Mus musculus Gpr137b (Integral membrane protein GPR137B) [Q8BNQ3]

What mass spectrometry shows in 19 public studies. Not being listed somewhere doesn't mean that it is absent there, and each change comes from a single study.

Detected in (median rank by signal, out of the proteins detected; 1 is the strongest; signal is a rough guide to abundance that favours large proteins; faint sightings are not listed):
bone marrow-derived macrophages; #2200 of 5700 (4 studies, 1900 to 3500)
bone marrow-derived macrophages (Mus musculus with Mycobacterium avium); #1500 of 2100 (1 study)
Hoxb8-derived macrophages; #2200 of 4300 (1 study)
RAW264.7 cells; #3100 of 6200 (1 study)
osteoclasts; #2400 of 3500 (1 study)
immortalized bone marrow-derived macrophages; #3300 of 6300 (1 study)
cultured microglia; #3800 of 7000 (1 study)
podocytes; #4000 of 7400 (1 study)
B16 cells; #3600 of 5600 (1 study)
IMG microglial cells; #4600 of 7700 (2 studies, 3600 to 5500)
visceral adipose tissue; #5000 of 8700 (1 study)
gonadal white adipocytes; #4800 of 7600 (1 study)
BV-2 cells; #5300 of 8100 (1 study)
subcutaneous adipose tissue; #5800 of 8700 (1 study)

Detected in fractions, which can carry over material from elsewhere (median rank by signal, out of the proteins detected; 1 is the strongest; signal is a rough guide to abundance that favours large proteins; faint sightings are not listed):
B16-F1R2 cells, extracellular vesicles; #280 of 1500 (1 study)
B16-F1 cells, extracellular vesicles; #310 of 1500 (1 study)
B16-F10 cells, extracellular vesicles; #370 of 1400 (2 studies, 350 to 400)
bone marrow, membranes; #2500 of 8900 (1 study)

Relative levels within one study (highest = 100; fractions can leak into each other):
cultured microglia 100, BV-2 cells 38

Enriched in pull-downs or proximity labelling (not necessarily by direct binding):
LysoTag lysosome IP vs mock IP, wild-type VPS35 [anti-HA pull-downs from immortalized mouse embryonic fibroblasts]: quantified only in WT lysosome IP (n=6)
LysoTag lysosome IP vs mock IP, VPS35 D620N [anti-HA pull-downs from immortalized mouse embryonic fibroblasts]: quantified only in D620N lysosome IP (n=6)
LysoTag lysosome IP vs mock IP [anti-HA pull-downs from homozygous VPS35 D620N knock-in mouse embryonic fibroblasts]: quantified only in DMSO lysosome IP (n=6)

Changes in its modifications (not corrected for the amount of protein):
Y323 phosphotyrosine (Q8BNQ3): Fgfr2 lacking exon 18 vs full-length Fgfr2 [mouse NMuMG mammary epithelial cells stably expressing the indicated construct]: 9.6-fold lower (n=3)